## Danio rerio ctnnb2 – Beta-catenin 2

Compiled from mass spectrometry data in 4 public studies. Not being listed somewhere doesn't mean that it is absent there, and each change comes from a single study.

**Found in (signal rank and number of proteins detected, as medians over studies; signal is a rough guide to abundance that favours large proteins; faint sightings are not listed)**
- embryo: rank 800 of 1500 (1 study)
- PAC2 cells: rank 2100 of 6400 (1 study)
- larval trunk: rank 2000 of 5700 (1 study)

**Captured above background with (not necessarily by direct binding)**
- AHA-labeled (12 h, day) vs unlabeled control — BONCAT (DBCO-agarose click) pull-downs from whole zebrafish larvae — 2.1x (n=3)